**Proteins in exosomes from scratch-wounded mouse TKE2 corneal epithelial progenitor cells (rows 1–235 of 1176)**

TKE2 is a mouse corneal epithelial progenitor cell line. In this study the cells were grown in normal or high glucose, to model diabetes, and confluent cultures were scratch-wounded to mimic a healing epithelium. Exosomes were then isolated from the cultures by centrifugation and filtration and analysed by label-free mass spectrometry. The glucose level of this particular sample is not specified.

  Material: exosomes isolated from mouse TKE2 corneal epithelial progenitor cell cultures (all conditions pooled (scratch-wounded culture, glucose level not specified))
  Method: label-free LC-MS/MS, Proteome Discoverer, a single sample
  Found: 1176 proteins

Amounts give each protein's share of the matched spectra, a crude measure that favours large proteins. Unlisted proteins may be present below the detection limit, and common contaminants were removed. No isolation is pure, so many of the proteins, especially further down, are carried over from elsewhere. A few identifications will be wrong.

1. Actg1 – Actin, cytoplasmic 2 [P63260] | 2.7%, usual location: cytoplasm and cytoskeleton
2. Cltc – Clathrin heavy chain 1 [Q68FD5] | 1.2%, usual location: cytoplasmic vesicle membrane and membrane
3. Htra1 – Serine protease HTRA1 [Q9R118] | 1.2%, usual location: cell membrane and secreted
4. Tubb4b – Tubulin beta-4B chain [P68372] | 0.99%, usual location: cytoplasm and cytoskeleton
5. Eef1a1 – Elongation factor 1-alpha 1 [P10126] | 0.85%, usual location: cytoplasm and nucleus
6. Dync1h1 – Cytoplasmic dynein 1 heavy chain 1 [Q9JHU4] | 0.83%, usual location: cytoplasm and cytoskeleton
7. Pkm – Pyruvate kinase PKM [P52480] | 0.79%, usual location: cytoplasm and nucleus
8. Plec – Plectin [Q9QXS1] | 0.77%, usual location: cytoplasm and cytoskeleton
9. Gapdh – Glyceraldehyde-3-phosphate dehydrogenase [P16858] | 0.75%, usual location: cytoplasm and cytosol
10. Hspa8 – Heat shock cognate 71 kDa protein [P63017] | 0.74%, usual location: cytoplasm and melanosome
11. Itgb1 – Integrin beta-1 [P09055] | 0.71%, usual location: cell membrane and cell projection
12. Hsp90ab1 – Heat shock protein HSP 90-beta [P11499] | 0.68%, usual location: cytoplasm and melanosome
13. Marcks – Myristoylated alanine-rich C-kinase substrate [P26645] | 0.68%, usual location: cell membrane and cytoplasm
14. Myh9 – Myosin-9 [Q8VDD5] | 0.65%, usual location: cytoplasm and cytoskeleton
15. Acta2/Actg2 – Actin, aortic smooth muscle [P62737] | 0.63%, usual location: cytoplasm and cytoskeleton
16. Tuba1c – Tubulin alpha-1C chain [P68373] | 0.59%, usual location: cytoplasm and cytoskeleton
17. Fn1 – Fibronectin [P11276] | 0.58%, usual location: secreted and extracellular space
18. Itgb4 – Integrin beta-4 [A2A863] | 0.57%, usual location: cell membrane and cell junction
19. Msn – Moesin [P26041] | 0.55%, usual location: cell membrane and cytoplasm
20. Dmkn – Dermokine [Q6P253] | 0.54%, usual location: secreted
21. Vcp – Transitional endoplasmic reticulum ATPase [Q01853] | 0.53%, usual location: cytoplasm and cytosol
22. Anxa1 – Annexin A1 [P10107] | 0.53%, usual location: nucleus and cytoplasm
23. Eef2 – Elongation factor 2 [P58252] | 0.49%, usual location: cytoplasm and nucleus
24. Flna – Filamin-A [Q8BTM8] | 0.47%, usual location: cytoplasm and cell cortex
25. Ctnna1 – Catenin alpha-1 [P26231] | 0.45%, usual location: cytoplasm and cytoskeleton
26. Itga3 – Integrin alpha-3 [Q62470] | 0.44%, usual location: cell membrane and cell projection
27. H4c1 – Histone H4 [P62806] | 0.44%, usual location: nucleus and chromosome
28. Tln1 – Talin-1 [P26039] | 0.44%, usual location: cell projection and ruffle membrane
29. Ywhae – 14-3-3 protein epsilon [P62259] | 0.43%, usual location: nucleus and cytoplasm
30. Fbn1 – Fibrillin-1 [Q61554] | 0.43%, usual location: secreted and extracellular space
31. Anxa2 – Annexin A2 [P07356] | 0.42%, usual location: secreted and extracellular space
32. Dpysl2 – Dihydropyrimidinase-related protein 2 [O08553] | 0.41%, usual location: cytoplasm and cytosol
33. Atp1a3 – Sodium/potassium-transporting ATPase subunit alpha-3 [Q6PIC6] | 0.41%, usual location: cell membrane
34. Myof – Myoferlin [Q69ZN7] | 0.4%, usual location: cell membrane and nucleus
35. Ywhaz – 14-3-3 protein zeta/delta [P63101] | 0.39%, usual location: cytoplasm and melanosome
36. Fbln2 – Fibulin-2 [P37889] | 0.39%, usual location: secreted and extracellular space
37. Itga6 – Integrin alpha-6 [Q61739] | 0.39%, usual location: cell membrane
38. Ctnnd1 – Catenin delta-1 [P30999] | 0.37%, usual location: cell junction and adherens junction
39. Hsp90aa1 – Heat shock protein HSP 90-alpha [P07901] | 0.37%, usual location: nucleus and cytoplasm
40. Gnai2 – Guanine nucleotide-binding protein G(i) subunit alpha-2 [P08752] | 0.36%, usual location: cytoplasm and cytoskeleton
41. Fasn – Fatty acid synthase [P19096] | 0.35%, usual location: cytoplasm and melanosome
42. Actn1 – Alpha-actinin-1 [Q7TPR4] | 0.34%, usual location: cytoplasm and cytoskeleton
43. Cd81 – CD81 antigen [P35762] | 0.34%, usual location: cell membrane and basolateral cell membrane
44. Rack1 – Small ribosomal subunit protein RACK1 [P68040] | 0.33%, usual location: cell membrane and cytoplasm
45. Ppia – Peptidyl-prolyl cis-trans isomerase A [P17742] | 0.33%, usual location: cytoplasm and secreted
46. Jup – Junction plakoglobin [Q02257] | 0.31%, usual location: cell junction and adherens junction
47. Ly6d – Lymphocyte antigen 6D [P35459] | 0.31%, usual location: cell membrane
48. Ptgfrn – Prostaglandin F2 receptor negative regulator [Q9WV91] | 0.31%, usual location: endoplasmic reticulum and Golgi
49. Mfge8 – Lactadherin [P21956] | 0.3%, usual location: membrane and secreted
50. Hspa4 – Heat shock 70 kDa protein 4 [Q61316] | 0.3%, usual location: cytoplasm
51. Iqgap1 – Ras GTPase-activating-like protein IQGAP1 [Q9JKF1] | 0.29%, usual location: cell membrane and nucleus
52. Atp5f1b – ATP synthase F(1) complex catalytic subunit beta, mitochondrial [P56480] | 0.28%, usual location: mitochondrion
53. Atp6v1a – V-type proton ATPase catalytic subunit A [P50516] | 0.28%, usual location: cytoplasm and cytosol
54. Ywhaq – 14-3-3 protein theta [P68254] | 0.28%, usual location: cytoplasm
55. Cand1 – Cullin-associated NEDD8-dissociated protein 1 [Q6ZQ38] | 0.28%, usual location: cytoplasm and nucleus
56. Lama3 – Laminin subunit alpha-3 [Q61789] | 0.27%, usual location: secreted and extracellular space
57. Plxnb2 – Plexin-B2 [B2RXS4] | 0.27%, usual location: cell membrane
58. Notch1 – Neurogenic locus notch homolog protein 1 [Q01705] | 0.27%, usual location: cell membrane and late endosome membrane
59. Ctnnb1 – Catenin beta-1 [Q02248] | 0.27%, usual location: cytoplasm and nucleus
60. Pgk1 – Phosphoglycerate kinase 1 [P09411] | 0.27%, usual location: cytoplasm and cytosol
61. Mcam – Cell surface glycoprotein MUC18 [Q8R2Y2] | 0.27%, usual location: membrane
62. Dip2b – Disco-interacting protein 2 homolog B [Q3UH60] | 0.26%, usual location: cell projection and dendrite
63. Eef1g – Elongation factor 1-gamma [Q9D8N0] | 0.26%
64. Pkp1 – Plakophilin-1 [P97350] | 0.26%, usual location: nucleus and cytoplasm
65. H2bc7/H2bc14/H2bc3/… – Histone H2B type 1-F/J/L [P10853] | 0.26%, usual location: nucleus and chromosome
66. Ehd1 – EH domain-containing protein 1 [Q9WVK4] | 0.26%, usual location: recycling endosome membrane and early endosome membrane
67. Acly – ATP-citrate synthase [Q91V92] | 0.25%, usual location: cytoplasm and cytosol
68. Actr3 – Actin-related protein 3 [Q99JY9] | 0.25%, usual location: cytoplasm and cytoskeleton
69. Eno1 – Alpha-enolase [P17182] | 0.25%, usual location: cytoplasm and cell membrane
70. Rps3 – Small ribosomal subunit protein uS3 [P62908] | 0.25%, usual location: cytoplasm and nucleus
71. Pdcd6ip – Programmed cell death 6-interacting protein [Q9WU78] | 0.25%, usual location: cytoplasm and cytosol
72. Tacstd2 – Tumor-associated calcium signal transducer 2 [Q8BGV3] | 0.25%, usual location: membrane
73. Psmd2 – 26S proteasome non-ATPase regulatory subunit 2 [Q8VDM4] | 0.23%
74. Hspg2 – Basement membrane-specific heparan sulfate proteoglycan core protein [Q05793] | 0.23%, usual location: secreted and extracellular space
75. Lamb3 – Laminin subunit beta-3 [Q61087] | 0.23%, usual location: secreted and extracellular space
76. Atp1a1 – Sodium/potassium-transporting ATPase subunit alpha-1 [Q8VDN2] | 0.23%, usual location: cell membrane and basolateral cell membrane
77. Basp1 – Brain acid soluble protein 1 [Q91XV3] | 0.23%, usual location: cell membrane and cell projection
78. Ahcy – Adenosylhomocysteinase [P50247] | 0.23%, usual location: cytoplasm and melanosome
79. Pafah1b1 – Platelet-activating factor acetylhydrolase IB subunit beta [P63005] | 0.23%, usual location: cytoplasm and cytoskeleton
80. Gnb1 – Guanine nucleotide-binding protein G(I)/G(S)/G(T) subunit beta-1 [P62874] | 0.22%
81. Sfn – 14-3-3 protein sigma [O70456] | 0.22%, usual location: cytoplasm and nucleus
82. Tmprss11b – Transmembrane protease serine 11B-like protein [Q14C59] | 0.22%, usual location: cell membrane
83. Gnas – Guanine nucleotide-binding protein G(s) subunit alpha isoforms short [P63094] | 0.21%, usual location: cell membrane
84. Hspa5 – Endoplasmic reticulum chaperone BiP [P20029] | 0.21%, usual location: endoplasmic reticulum and melanosome
85. Septin7 – Septin-7 [O55131] | 0.21%, usual location: cytoplasm and chromosome
86. Flnb – Filamin-B [Q80X90] | 0.21%, usual location: cytoplasm and cell cortex
87. Atp2b1 – Plasma membrane calcium-transporting ATPase 1 [G5E829] | 0.21%, usual location: cell membrane and basolateral cell membrane
88. Cpe – Carboxypeptidase E [Q00493] | 0.21%, usual location: cytoplasmic vesicle and secretory vesicle
89. Slc3a2 – Amino acid transporter heavy chain SLC3A2 [P10852] | 0.21%, usual location: apical cell membrane and cell membrane
90. Ywhab – 14-3-3 protein beta/alpha [Q9CQV8] | 0.21%, usual location: cytoplasm and melanosome
91. Sptbn1 – Spectrin beta chain, non-erythrocytic 1 [Q62261] | 0.2%, usual location: cytoplasm and cytoskeleton
92. Eif4a2 – Eukaryotic initiation factor 4A-II [P10630] | 0.2%
93. Hsp90b1 – Endoplasmin [P08113] | 0.2%, usual location: endoplasmic reticulum and sarcoplasmic reticulum lumen
94. Uba1 – Ubiquitin-like modifier-activating enzyme 1 [Q02053] | 0.2%, usual location: cytoplasm and mitochondrion
95. Slc7a1 – High affinity cationic amino acid transporter 1 [Q09143] | 0.2%, usual location: cell membrane
96. Kpnb1 – Importin subunit beta-1 [P70168] | 0.2%, usual location: cytoplasm and nucleus
97. Marcksl1 – MARCKS-related protein [P28667] | 0.2%, usual location: cytoplasm and cytoskeleton
98. Arf3/Arf1 – ADP-ribosylation factor 3 [P61205] | 0.2%, usual location: Golgi and cytoplasm
99. Eef1a2 – Elongation factor 1-alpha 2 [P62631] | 0.2%, usual location: endoplasmic reticulum
100. Cldn4 – Claudin-4 [O35054] | 0.2%, usual location: cell junction and tight junction
101. Lamc2 – Laminin subunit gamma-2 [Q61092] | 0.19%, usual location: secreted and extracellular space
102. Col18a1 – Collagen alpha-1(XVIII) chain [P39061] | 0.19%, usual location: secreted and extracellular space
103. Myo1c – Unconventional myosin-Ic [Q9WTI7] | 0.19%, usual location: cytoplasm and nucleus
104. Ralb – Ras-related protein Ral-B [Q9JIW9] | 0.18%, usual location: cell membrane and midbody
105. Pgm1 – Phosphoglucomutase-1 [Q9D0F9] | 0.18%, usual location: cytoplasm
106. Gsn – Gelsolin [P13020] | 0.18%, usual location: cytoplasm and cytoskeleton
107. Aco2 – Aconitate hydratase, mitochondrial [Q99KI0] | 0.18%, usual location: mitochondrion
108. Kif5b – Kinesin-1 heavy chain [Q61768] | 0.18%, usual location: cytoplasm and cytoskeleton
109. Cfl1 – Cofilin-1 [P18760] | 0.18%, usual location: nucleus and cytoplasm
110. Clic1 – Chloride intracellular channel protein 1 [Q9Z1Q5] | 0.18%, usual location: nucleus and cytoplasm
111. Atic – Bifunctional purine biosynthesis protein ATIC [Q9CWJ9] | 0.18%, usual location: cytoplasm and cytosol
112. Cul4b – Cullin-4B [A2A432] | 0.18%, usual location: cytoplasm and nucleus
113. Fabp5 – Fatty acid-binding protein 5 [Q05816] | 0.17%, usual location: cytoplasm and nucleus
114. Ipo5 – Importin-5 [Q8BKC5] | 0.17%, usual location: cytoplasm and nucleus
115. Hspd1 – 60 kDa heat shock protein, mitochondrial [P63038] | 0.17%, usual location: mitochondrion
116. Vcl – Vinculin [Q64727] | 0.17%, usual location: cell membrane and cell junction
117. Ubb/Ubc/Rps27a/… – Polyubiquitin-B [P0CG49] | 0.17%, usual location: cytoplasm and nucleus
118. Clu – Clusterin [Q06890] | 0.17%, usual location: secreted and nucleus
119. Gdi2 – Rab GDP dissociation inhibitor beta [Q61598] | 0.17%, usual location: cytoplasm and membrane
120. Cd44 – CD44 antigen [P15379] | 0.17%, usual location: cell membrane and cell projection
121. Tubb5 – Tubulin beta-5 chain [P99024] | 0.17%, usual location: cytoplasm and cytoskeleton
122. Efnb1 – Ephrin-B1 [P52795] | 0.17%, usual location: cell membrane and membrane raft
123. Rpsa – Small ribosomal subunit protein uS2 [P14206] | 0.17%, usual location: cell membrane and cytoplasm
124. Dock9 – Dedicator of cytokinesis protein 9 [Q8BIK4] | 0.17%, usual location: endomembrane system
125. Stxbp1 – Syntaxin-binding protein 1 [O08599] | 0.17%, usual location: cytoplasm and cytosol
126. Psmc3 – 26S proteasome regulatory subunit 6A [O88685] | 0.17%, usual location: cytoplasm and nucleus
127. Ppp2r1a – Serine/threonine-protein phosphatase 2A 65 kDa regulatory subunit A alpha isoform [Q76MZ3] | 0.17%, usual location: cytoplasm and nucleus
128. Ldhb – L-lactate dehydrogenase B chain [P16125] | 0.17%, usual location: cytoplasm and mitochondrion
129. Dsp – Desmoplakin [E9Q557] | 0.16%, usual location: cell junction and desmosome
130. Cct3 – T-complex protein 1 subunit gamma [P80318] | 0.16%, usual location: cytoplasm
131. Mvp – Major vault protein [Q9EQK5] | 0.16%, usual location: cytoplasm and nucleus
132. Hspa1b – Heat shock 70 kDa protein 1B [P17879] | 0.16%, usual location: cytoplasm and cytoskeleton
133. Gnai3 – Guanine nucleotide-binding protein G(i) subunit alpha-3 [Q9DC51] | 0.16%, usual location: cytoplasm and cell membrane
134. Vat1 – Synaptic vesicle membrane protein VAT-1 homolog [Q62465] | 0.15%, usual location: cytoplasm and mitochondrion
135. Atp6v1b2 – V-type proton ATPase subunit B, brain isoform [P62814] | 0.15%, usual location: apical cell membrane and melanosome
136. Hspb1 – Heat shock protein beta-1 [P14602] | 0.15%, usual location: cytoplasm and nucleus
137. Rab2a – Ras-related protein Rab-2A [P53994] | 0.15%, usual location: endoplasmic reticulum and melanosome
138. Rnh1 – Ribonuclease inhibitor [Q91VI7] | 0.15%, usual location: cytoplasm and nucleus
139. S100a14 – Protein S100-A14 [Q9D2Q8] | 0.15%, usual location: cytoplasm
140. Psmc2 – 26S proteasome regulatory subunit 7 [P46471] | 0.15%, usual location: cytoplasm
141. Pygb – Glycogen phosphorylase, brain form [Q8CI94] | 0.15%
142. Rell1 – RELT-like protein 1 [Q8K2J7] | 0.15%, usual location: cell membrane
143. H2az1/H2az2 – Histone H2A.Z [P0C0S6] | 0.15%, usual location: nucleus and chromosome
144. Aldoa – Fructose-bisphosphate aldolase A [P05064] | 0.15%, usual location: cytoplasm and myofibril
145. Cad – Multifunctional protein CAD [B2RQC6] | 0.15%, usual location: cytoplasm and nucleus
146. Npepps – Puromycin-sensitive aminopeptidase [Q11011] | 0.15%, usual location: cytoplasm and cytosol
147. Pltp – Phospholipid transfer protein [P55065] | 0.15%, usual location: secreted and nucleus
148. S100a16 – Protein S100-A16 [Q9D708] | 0.14%, usual location: nucleus and nucleolus
149. Ezr – Ezrin [P26040] | 0.14%, usual location: apical cell membrane and cell projection
150. Actr2 – Actin-related protein 2 [P61161] | 0.14%, usual location: cytoplasm and cytoskeleton
151. Tcp1 – T-complex protein 1 subunit alpha [P11983] | 0.14%, usual location: cytoplasm and cytosol
152. Pgam1 – Phosphoglycerate mutase 1 [Q9DBJ1] | 0.14%
153. Cct2 – T-complex protein 1 subunit beta [P80314] | 0.14%, usual location: cytoplasm
154. Copa – Coatomer subunit alpha [Q8CIE6] | 0.14%, usual location: cytoplasm and Golgi
155. Tuba1b – Tubulin alpha-1B chain [P05213] | 0.14%, usual location: cytoplasm and cytoskeleton
156. St14 – Suppressor of tumorigenicity 14 protein homolog [P56677] | 0.14%, usual location: membrane
157. Ptprf – Receptor-type tyrosine-protein phosphatase F [A2A8L5] | 0.13%, usual location: membrane
158. Ppl – Periplakin [Q9R269] | 0.13%, usual location: cell junction and desmosome
159. Copb1 – Coatomer subunit beta [Q9JIF7] | 0.13%, usual location: cytoplasm and Golgi
160. Cdh1 – Cadherin-1 [P09803] | 0.13%, usual location: cell junction and adherens junction
161. Sdcbp – Syntenin-1 [O08992] | 0.13%, usual location: cell junction and focal adhesion
162. Tubb3 – Tubulin beta-3 chain [Q9ERD7] | 0.13%, usual location: cytoplasm and cytoskeleton
163. Atp6v0a1 – V-type proton ATPase 116 kDa subunit a 1 [Q9Z1G4] | 0.13%, usual location: cytoplasmic vesicle and clathrin-coated vesicle membrane
164. Ppp1cb – Serine/threonine-protein phosphatase PP1-beta catalytic subunit [P62141] | 0.13%, usual location: cytoplasm and nucleus
165. Hyou1 – Hypoxia up-regulated protein 1 [Q9JKR6] | 0.13%, usual location: endoplasmic reticulum
166. Psmc5 – 26S proteasome regulatory subunit 8 [P62196] | 0.13%, usual location: cytoplasm and nucleus
167. Septin2 – Septin-2 [P42208] | 0.13%, usual location: cytoplasm and cytoskeleton
168. Calr – Calreticulin [P14211] | 0.13%, usual location: endoplasmic reticulum and cytoplasm
169. Ybx1 – Y-box-binding protein 1 [P62960] | 0.13%, usual location: cytoplasm and nucleus
170. Eprs1 – Bifunctional glutamate/proline--tRNA ligase [Q8CGC7] | 0.13%, usual location: cytoplasm and cytosol
171. Epha2 – Ephrin type-A receptor 2 [Q03145] | 0.13%, usual location: cell membrane and cell projection
172. Prdx6 – Peroxiredoxin-6 [O08709] | 0.13%, usual location: cytoplasm and lysosome
173. Ywhah – 14-3-3 protein eta [P68510] | 0.13%, usual location: cytoplasm
174. Xpo1 – Exportin-1 [Q6P5F9] | 0.13%, usual location: cytoplasm and nucleus
175. Rars1 – Arginine--tRNA ligase, cytoplasmic [Q9D0I9] | 0.12%, usual location: cytoplasm and cytosol
176. Rpl5 – Large ribosomal subunit protein uL18 [P47962] | 0.12%, usual location: cytoplasm and nucleus
177. Otub1 – Ubiquitin thioesterase OTUB1 [Q7TQI3] | 0.12%, usual location: cytoplasm
178. Rhoa – Transforming protein RhoA [Q9QUI0] | 0.12%, usual location: cell membrane and cytoplasm
179. Tpi1 – Triosephosphate isomerase [P17751] | 0.12%, usual location: cytoplasm
180. Cct4 – T-complex protein 1 subunit delta [P80315] | 0.12%, usual location: cytoplasm and melanosome
181. Mdh2 – Malate dehydrogenase, mitochondrial [P08249] | 0.12%, usual location: mitochondrion
182. Aldh1a1 – Aldehyde dehydrogenase 1A1 [P24549] | 0.12%, usual location: cytoplasm and cytosol
183. Rab14 – Ras-related protein Rab-14 [Q91V41] | 0.12%, usual location: recycling endosome and early endosome membrane
184. Phgdh – D-3-phosphoglycerate dehydrogenase [Q61753] | 0.12%
185. Gnb2 – Guanine nucleotide-binding protein G(I)/G(S)/G(T) subunit beta-2 [P62880] | 0.12%, usual location: cytoplasm and perinuclear region
186. Anxa4 – Annexin A4 [P97429] | 0.12%, usual location: zymogen granule membrane
187. Dpysl3 – Dihydropyrimidinase-related protein 3 [Q62188] | 0.12%, usual location: cytoplasm and cell projection
188. Psmc6 – 26S proteasome regulatory subunit 10B [P62334] | 0.12%, usual location: cytoplasm and nucleus
189. Calm2 – Calmodulin-2 [P0DP27] | 0.12%, usual location: cytoplasm and cytoskeleton
190. Dars1 – Aspartate--tRNA ligase, cytoplasmic [Q922B2] | 0.12%, usual location: cytoplasm
191. Irf2bpl – Probable E3 ubiquitin-protein ligase IRF2BPL [Q8K3X4] | 0.12%, usual location: nucleus
192. Huwe1 – E3 ubiquitin-protein ligase HUWE1 [Q7TMY8] | 0.12%, usual location: cytoplasm and nucleus
193. Prmt1 – Protein arginine N-methyltransferase 1 [Q9JIF0] | 0.12%, usual location: nucleus and nucleoplasm
194. Rps4x – Small ribosomal subunit protein eS4 [P62702] | 0.12%, usual location: cytoplasm and nucleus
195. Gng12 – Guanine nucleotide-binding protein G(I)/G(S)/G(O) subunit gamma-12 [Q9DAS9] | 0.12%, usual location: cell membrane
196. Pfkl – ATP-dependent 6-phosphofructokinase, liver type [P12382] | 0.12%, usual location: cytoplasm
197. Rab10 – Ras-related protein Rab-10 [P61027] | 0.11%, usual location: cytoplasmic vesicle membrane and Golgi
198. Hspa9 – Stress-70 protein, mitochondrial [P38647] | 0.11%, usual location: mitochondrion and nucleus
199. Gars1 – Glycine--tRNA ligase [Q9CZD3] | 0.11%, usual location: cytoplasm and mitochondrion
200. Cyrib – CYFIP-related Rac1 interactor B [Q921M7] | 0.11%, usual location: membrane and mitochondrion
201. Wdr1 – WD repeat-containing protein 1 [O88342] | 0.11%, usual location: cytoplasm and cytoskeleton
202. Rpl4 – Large ribosomal subunit protein uL4 [Q9D8E6] | 0.11%, usual location: cytoplasm
203. Aars1 – Alanine--tRNA ligase, cytoplasmic [Q8BGQ7] | 0.11%, usual location: cytoplasm and nucleus
204. Nme2 – Nucleoside diphosphate kinase B [Q01768] | 0.11%, usual location: cytoplasm and cell projection
205. Copg1 – Coatomer subunit gamma-1 [Q9QZE5] | 0.11%, usual location: cytoplasm and cytosol
206. Ran – GTP-binding nuclear protein Ran [P62827] | 0.11%, usual location: nucleus and cytoplasm
207. Rab1a – Ras-related protein Rab-1A [P62821] | 0.11%, usual location: Golgi and endoplasmic reticulum
208. Psmd1 – 26S proteasome non-ATPase regulatory subunit 1 [Q3TXS7] | 0.11%
209. Sptan1 – Spectrin alpha chain, non-erythrocytic 1 [P16546] | 0.11%, usual location: cytoplasm and cytoskeleton
210. Adam10 – Disintegrin and metalloproteinase domain-containing protein 10 [O35598] | 0.11%, usual location: cell membrane and Golgi
211. Tagln2 – Transgelin-2 [Q9WVA4] | 0.11%
212. Ap2a2 – AP-2 complex subunit alpha-2 [P17427] | 0.11%, usual location: cell membrane and membrane
213. Zdhhc5 – Palmitoyltransferase ZDHHC5 [Q8VDZ4] | 0.11%, usual location: cell membrane
214. Ddx3x – ATP-dependent RNA helicase DDX3X [Q62167] | 0.11%, usual location: cell membrane and nucleus
215. Gcn1 – Stalled ribosome sensor GCN1 [E9PVA8] | 0.11%, usual location: cytoplasm
216. Rab3a – Ras-related protein Rab-3A [P63011] | 0.11%, usual location: cytoplasm and cytosol
217. Slc1a4 – Neutral amino acid transporter A [O35874] | 0.11%, usual location: membrane and melanosome
218. Vars1 – Valine--tRNA ligase [Q9Z1Q9] | 0.1%
219. Psmd3 – 26S proteasome non-ATPase regulatory subunit 3 [P14685] | 0.1%
220. Map4k4 – Mitogen-activated protein kinase kinase kinase kinase 4 [P97820] | 0.1%, usual location: cytoplasm
221. Vps35 – Vacuolar protein sorting-associated protein 35 [Q9EQH3] | 0.1%, usual location: cytoplasm and membrane
222. Ywhag – 14-3-3 protein gamma [P61982] | 0.1%, usual location: cytoplasm and cytosol
223. Cdc42 – Cell division control protein 42 homolog [P60766] | 0.1%, usual location: cell membrane and midbody
224. Gnaq – Guanine nucleotide-binding protein G(q) subunit alpha [P21279] | 0.1%, usual location: cell membrane and Golgi
225. Got2 – Aspartate aminotransferase, mitochondrial [P05202] | 0.1%, usual location: mitochondrion and cell membrane
226. Rtn4 – Reticulon-4 [Q99P72] | 0.1%, usual location: endoplasmic reticulum and cell membrane
227. Rps8 – Small ribosomal subunit protein eS8 [P62242] | 0.1%, usual location: cytoplasm and membrane
228. Psmc4 – 26S proteasome regulatory subunit 6B [P54775] | 0.1%, usual location: cytoplasm and nucleus
229. Niban2 – Protein Niban 2 [Q8R1F1] | 0.1%, usual location: cytoplasm and cytosol
230. Epb41l2 – Band 4.1-like protein 2 [O70318] | 0.1%, usual location: cytoplasm and cytoskeleton
231. Bsg – Basigin [P18572] | 0.1%, usual location: cell membrane and photoreceptor inner segment
232. Epcam – Epithelial cell adhesion molecule [Q99JW5] | 0.1%, usual location: lateral cell membrane and cell junction
233. H1-2/H1-3 – Histone H1.2 [P15864] | 0.1%, usual location: nucleus and chromosome
234. Uchl1 – Ubiquitin carboxyl-terminal hydrolase isozyme L1 [Q9R0P9] | 0.1%, usual location: cytoplasm and endoplasmic reticulum
235. Lars1 – Leucine--tRNA ligase, cytoplasmic [Q8BMJ2] | 0.1%, usual location: cytoplasm

Alongside abundant cytoskeletal, chaperone and glycolytic proteins, the list holds typical extracellular vesicle markers such as the tetraspanin CD81, PTGFRN, lactadherin and several integrins. The serine protease HTRA1 ranks among the most abundant proteins. Extracellular matrix proteins such as fibronectin, fibrillin-1 and fibulin-2 are also prominent and may partly co-isolate with the vesicles rather than being carried inside them.